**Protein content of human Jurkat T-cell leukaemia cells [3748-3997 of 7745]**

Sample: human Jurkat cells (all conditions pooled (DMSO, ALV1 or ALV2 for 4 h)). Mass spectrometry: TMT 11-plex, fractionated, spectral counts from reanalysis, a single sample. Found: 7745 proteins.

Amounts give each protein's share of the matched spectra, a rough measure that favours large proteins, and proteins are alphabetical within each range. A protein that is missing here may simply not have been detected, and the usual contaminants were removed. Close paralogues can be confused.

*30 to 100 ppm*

| Symbol | Description |
| --- | --- |
| AAR2 | Protein AAR2 homolog |
| AASS | Alpha-aminoadipic semialdehyde synthase, mitochondrial |
| ABCB10 | ATP-binding cassette sub-family B member 10, mitochondrial |
| ABCC4 | ATP-binding cassette sub-family C member 4 |
| ABT1 | Activator of basal transcription 1 |
| ACAA2 | 3-ketoacyl-CoA thiolase, mitochondrial |
| ACTR5 | Actin-related protein 5 |
| ADO | 2-aminoethanethiol dioxygenase |
| ADPGK | ADP-dependent glucokinase |
| ARAF | Serine/threonine-protein kinase A-Raf |
| ARHGEF7 | Rho guanine nucleotide exchange factor 7 |
| ARID3A | AT-rich interactive domain-containing protein 3A |
| ARL8B | ADP-ribosylation factor-like protein 8B |
| ARMC9 | LisH domain-containing protein ARMC9 |
| ARMCX3 | Armadillo repeat-containing X-linked protein 3 |
| ASAH1 | Acid ceramidase |
| ASDURF | ASNSD1 upstream open reading frame protein |
| BABAM2 | BRISC and BRCA1-A complex member 2 |
| BAG1 | BAG family molecular chaperone regulator 1 |
| BEND5 | BEN domain-containing protein 5 |
| BTF3L4 | Transcription factor BTF3 homolog 4 |
| C11orf54 | Ester hydrolase C11orf54 |
| C8orf33 | UPF0488 protein C8orf33 |
| CASC3 | Protein CASC3 |
| CBX4 | E3 SUMO-protein ligase CBX4 |
| CCDC138 | Coiled-coil domain-containing protein 138 |
| CD2BP2 | CD2 antigen cytoplasmic tail-binding protein 2 |
| CENPT | Centromere protein T |
| CEP76 | Centrosomal protein of 76 kDa |
| CETN3 | Centrin-3 |
| CHM | Rab proteins geranylgeranyltransferase component A 1 |
| CHML | Rab proteins geranylgeranyltransferase component A 2 |
| CKAP2 | Cytoskeleton-associated protein 2 |
| CNOT4 | CCR4-NOT transcription complex subunit 4 |
| COMMD4 | COMM domain-containing protein 4 |
| COPS7B | COP9 signalosome complex subunit 7b |
| CPVL | Probable serine carboxypeptidase CPVL |
| CRLF3 | Cytokine receptor-like factor 3 |
| CTIF | CBP80/20-dependent translation initiation factor |
| CTSG | Cathepsin G |
| CUEDC2 | CUE domain-containing protein 2 |
| CWC25 | Pre-mRNA-splicing factor CWC25 homolog |
| DBT | Lipoamide acyltransferase component of branched-chain alpha-keto acid dehydrogenase complex, mitochondrial |
| DCP2 | m7GpppN-mRNA hydrolase |
| DENND1A | DENN domain-containing protein 1A |
| DENND1B | DENN domain-containing protein 1B |
| DERA | Deoxyribose-phosphate aldolase |
| DLGAP4 | Disks large-associated protein 4 |
| DPM1 | Dolichol-phosphate mannosyltransferase subunit 1 |
| EAF1 | ELL-associated factor 1 |
| ELMO2 | Engulfment and cell motility protein 2 |
| ELOVL5 | Very long chain fatty acid elongase 5 |
| ENAH | Protein enabled homolog |
| ENOPH1 | Enolase-phosphatase E1 |
| ENY2 | Transcription and mRNA export factor ENY2 |
| EXO1 | Exonuclease 1 |
| EXOSC8 | Exosome complex component RRP43 |
| FAM162A | Protein FAM162A |
| FAM3C | Protein FAM3C |
| FBXO22 | F-box only protein 22 |
| FBXO3 | F-box only protein 3 |
| FBXO42 | F-box only protein 42 |
| FGFR1OP2 | FGFR1 oncogene partner 2 |
| FKBP2 | Peptidyl-prolyl cis-trans isomerase FKBP2 |
| FLOT2 | Flotillin-2 |
| FNDC3A | Fibronectin type-III domain-containing protein 3A |
| FPGS | Folylpolyglutamate synthase, mitochondrial |
| FRA10AC1 | Protein FRA10AC1 |
| GALE | UDP-glucose 4-epimerase |
| GIMAP5 | GTPase IMAP family member 5 |
| GNS | N-acetylglucosamine-6-sulfatase |
| GOSR1 | Golgi SNAP receptor complex member 1 |
| GPALPP1 | GPALPP motifs-containing protein 1 |
| GPATCH4 | G patch domain-containing protein 4 |
| GSK3A | Glycogen synthase kinase-3 alpha |
| H1-10 | Histone H1.10 |
| HACD3 | Very-long-chain (3R)-3-hydroxyacyl-CoA dehydratase 3 |
| HAUS1 | HAUS augmin-like complex subunit 1 |
| HAUS8 | HAUS augmin-like complex subunit 8 |
| HDAC6 | Protein deacetylase HDAC6 |
| HM13 | Signal peptide peptidase |
| HSD17B11 | Estradiol 17-beta-dehydrogenase 11 |
| IFI35 | Interferon-induced 35 kDa protein |
| IFT140 | Intraflagellar transport protein 140 homolog |
| IGFBP2 | Insulin-like growth factor-binding protein 2 |
| IL2RG | Cytokine receptor common subunit gamma |
| ING3 | Inhibitor of growth protein 3 |
| INO80 | Chromatin-remodeling ATPase INO80 |
| INPP5K | Inositol polyphosphate 5-phosphatase K |
| IRF2 | Interferon regulatory factor 2 |
| ITPK1 | Inositol-tetrakisphosphate 1-kinase |
| ITPRID2 | Protein ITPRID2 |
| KCTD10 | BTB/POZ domain-containing adapter for CUL3-mediated RhoA degradation protein 3 |
| KCTD9 | BTB/POZ domain-containing protein KCTD9 |
| KDM4C | Lysine-specific demethylase 4C |
| KIAA1143 | Uncharacterized protein KIAA1143 |
| KIF16B | Kinesin-like protein KIF16B |
| KIF3B | Kinesin-like protein KIF3B |
| KLHL7 | Kelch-like protein 7 |
| KPNA1 | Importin subunit alpha-5 |
| KRR1 | KRR1 small subunit processome component homolog |
| L3MBTL2 | Lethal(3)malignant brain tumor-like protein 2 |
| LIN7C | Protein lin-7 homolog C |
| LRRC58 | Leucine-rich repeat-containing protein 58 |
| LRRFIP2 | Leucine-rich repeat flightless-interacting protein 2 |
| MAGI1 | Membrane-associated guanylate kinase, WW and PDZ domain-containing protein 1 |
| MANBA | Beta-mannosidase |
| MAPKBP1 | Mitogen-activated protein kinase-binding protein 1 |
| MARCKSL1 | MARCKS-related protein |
| MAX | Protein max |
| MBD2 | Methyl-CpG-binding domain protein 2 |
| MED15 | Mediator of RNA polymerase II transcription subunit 15 |
| MFGE8 | Lactadherin |
| MGAT2 | Alpha-1,6-mannosyl-glycoprotein 2-beta-N-acetylglucosaminyltransferase |
| MID1IP1 | Mid1-interacting protein 1 |
| MLST8 | Target of rapamycin complex subunit LST8 |
| MORF4L1 | Mortality factor 4-like protein 1 |
| MPST | 3-mercaptopyruvate sulfurtransferase |
| MRI1 | Methylthioribose-1-phosphate isomerase |
| MRPL1 | Large ribosomal subunit protein uL1m |
| MRPL24 | Large ribosomal subunit protein uL24m |
| MRPS34 | Small ribosomal subunit protein mS34 |
| MRPS5 | Small ribosomal subunit protein uS5m |
| MTRR | Methionine synthase reductase |
| MYD88 | Myeloid differentiation primary response protein MyD88 |
| MYSM1 | Deubiquitinase MYSM1 |
| NADSYN1 | Glutamine-dependent NAD(+) synthetase |
| NCDN | Neurochondrin |
| NCK2 | Cytoplasmic protein NCK2 |
| NEDD4L | E3 ubiquitin-protein ligase NEDD4-like |
| NET1 | Neuroepithelial cell-transforming gene 1 protein |
| NFATC1 | Nuclear factor of activated T-cells, cytoplasmic 1 |
| NIP7 | 60S ribosome subunit biogenesis protein NIP7 homolog |
| NPM3 | Nucleoplasmin-3 |
| NSMCE1 | Non-structural maintenance of chromosomes element 1 homolog |
| NUDCD2 | NudC domain-containing protein 2 |
| NUDT11 | Diphosphoinositol polyphosphate phosphohydrolase 3-beta |
| NUP42 | Nucleoporin NUP42 |
| OARD1 | ADP-ribose glycohydrolase OARD1 |
| OTUD6B | Deubiquitinase OTUD6B |
| PAK4 | Serine/threonine-protein kinase PAK 4 |
| PARP16 | Protein mono-ADP-ribosyltransferase PARP16 |
| PATZ1 | POZ-, AT hook-, and zinc finger-containing protein 1 |
| PBXIP1 | Pre-B-cell leukemia transcription factor-interacting protein 1 |
| PDE3B | cGMP-inhibited 3',5'-cyclic phosphodiesterase 3B |
| PDP1 | [Pyruvate dehydrogenase [acetyl-transferring]]-phosphatase 1, mitochondrial |
| PECR | Peroxisomal trans-2-enoyl-CoA reductase |
| PEX6 | Peroxisomal ATPase PEX6 |
| PGGT1B | Geranylgeranyl transferase type-1 subunit beta |
| PHPT1 | 14 kDa phosphohistidine phosphatase |
| PI4K2B | Phosphatidylinositol 4-kinase type 2-beta |
| PIAS1 | E3 SUMO-protein ligase PIAS1 |
| PIAS4 | E3 SUMO-protein ligase PIAS4 |
| PIEZO1 | Piezo-type mechanosensitive ion channel component 1 |
| PIGT | GPI-anchor transamidase component PIGT |
| PIK3CB | Phosphatidylinositol 4,5-bisphosphate 3-kinase catalytic subunit beta isoform |
| PITPNC1 | Cytoplasmic phosphatidylinositol transfer protein 1 |
| PLCB1 | 1-phosphatidylinositol 4,5-bisphosphate phosphodiesterase beta-1 |
| PMF1 | Polyamine-modulated factor 1 |
| PNO1 | RNA-binding protein PNO1 |
| POGLUT1 | Protein O-glucosyltransferase 1 |
| PPHLN1 | Periphilin-1 |
| PPP1R12C | Protein phosphatase 1 regulatory subunit 12C |
| PPP4R3B | Serine/threonine-protein phosphatase 4 regulatory subunit 3B |
| PRR36 | Proline-rich protein 36 |
| PSMF1 | Proteasome inhibitor PI31 subunit |
| PSMG4 | Proteasome assembly chaperone 4 |
| PWWP3A | PWWP domain-containing DNA repair factor 3A |
| PXK | PX domain-containing protein kinase-like protein |
| PYM1 | Partner of Y14 and mago |
| RAB10 | Ras-related protein Rab-10 |
| RAB4A | Ras-related protein Rab-4A |
| RAB8A | Ras-related protein Rab-8A |
| RBL1 | Retinoblastoma-like protein 1 |
| RBM34 | RNA-binding protein 34 |
| RCN1 | Reticulocalbin-1 |
| RECQL4 | ATP-dependent DNA helicase Q4 |
| REST | RE1-silencing transcription factor |
| RLIG1 | RNA ligase 1 |
| RMDN1 | Regulator of microtubule dynamics protein 1 |
| RNF168 | E3 ubiquitin-protein ligase RNF168 |
| RNF6 | E3 ubiquitin-protein ligase RNF6 |
| RPE | Ribulose-phosphate 3-epimerase |
| RRP9 | U3 small nucleolar RNA-interacting protein 2 |
| RRS1 | Ribosome biogenesis regulatory protein homolog |
| RSRC1 | Serine/Arginine-related protein 53 |
| RTN3 | Reticulon-3 |
| RUSF1 | RUS family member 1 |
| RWDD4 | RWD domain-containing protein 4 |
| SCAF1 | Splicing factor, arginine/serine-rich 19 |
| SEL1L | Protein sel-1 homolog 1 |
| SELL | L-selectin |
| SEPTIN8 | Septin-8 |
| SETD7 | Histone-lysine N-methyltransferase SETD7 |
| SF3B5 | Splicing factor 3B subunit 5 |
| SHOC2 | Leucine-rich repeat protein SHOC-2 |
| SIN3B | Paired amphipathic helix protein Sin3b |
| SIRT2 | NAD-dependent protein deacetylase sirtuin-2 |
| SMAD5 | Mothers against decapentaplegic homolog 5 |
| SMTN | Smoothelin |
| SNF8 | Vacuolar-sorting protein SNF8 |
| SNIP1 | Smad nuclear-interacting protein 1 |
| SNRPC | U1 small nuclear ribonucleoprotein C |
| SPART | Spartin |
| SPINDOC | Spindlin interactor and repressor of chromatin-binding protein |
| SREK1 | Splicing regulatory glutamine/lysine-rich protein 1 |
| SSU72 | RNA polymerase II subunit A C-terminal domain phosphatase SSU72 |
| STX12 | Syntaxin-12 |
| SUN1 | SUN domain-containing protein 1 |
| TAOK2 | Serine/threonine-protein kinase TAO2 |
| TAP1 | Antigen peptide transporter 1 |
| TARS3 | Threonine--tRNA ligase 2, cytoplasmic |
| TBC1D24 | TBC1 domain family member 24 |
| TDRKH | Tudor and KH domain-containing protein |
| TECPR1 | Tectonin beta-propeller repeat-containing protein 1 |
| TFB1M | Dimethyladenosine transferase 1, mitochondrial |
| TMOD2 | Tropomodulin-2 |
| TMX3 | Protein disulfide-isomerase TMX3 |
| TOPORS | E3 ubiquitin-protein ligase Topors |
| TOR1A | Torsin-1A |
| TRABD | TraB domain-containing protein |
| TRAPPC2L | Trafficking protein particle complex subunit 2-like protein |
| TRAPPC3 | Trafficking protein particle complex subunit 3 |
| TRAPPC4 | Trafficking protein particle complex subunit 4 |
| TRIM41 | E3 ubiquitin-protein ligase TRIM41 |
| TRIM65 | E3 ubiquitin-protein ligase TRIM65 |
| TTC33 | Tetratricopeptide repeat protein 33 |
| TUBB2A | Tubulin beta-2A chain |
| TYSND1 | Peroxisomal leader peptide-processing protease |
| UBE2Q1 | Ubiquitin-conjugating enzyme E2 Q1 |
| UBFD1 | Ubiquitin domain-containing protein UBFD1 |
| UBL5 | Ubiquitin-like protein 5 |
| UCKL1 | Uridine-cytidine kinase-like 1 |
| USF2 | Upstream stimulatory factor 2 |
| VAMP7 | Vesicle-associated membrane protein 7 |
| VPS13D | Intermembrane lipid transfer protein VPS13D |
| WASF2 | Actin-binding protein WASF2 |
| WDR55 | WD repeat-containing protein 55 |
| XYLB | Xylulose kinase |
| ZBTB11 | Zinc finger and BTB domain-containing protein 11 |
| ZBTB33 | Transcriptional regulator Kaiso |
| ZDHHC13 | Palmitoyltransferase ZDHHC13 |
| ZER1 | Protein zer-1 homolog |
| ZFAND5 | AN1-type zinc finger protein 5 |
| ZFYVE26 | Zinc finger FYVE domain-containing protein 26 |
| ZGRF1 | 5'-3' DNA helicase ZGRF1 |
| ZMAT2 | Zinc finger matrin-type protein 2 |
| ZNF8 | Zinc finger protein 8 |
| ZNG1E | Zinc-regulated GTPase metalloprotein activator 1E |
| ZRANB3 | DNA annealing helicase and endonuclease ZRANB3 |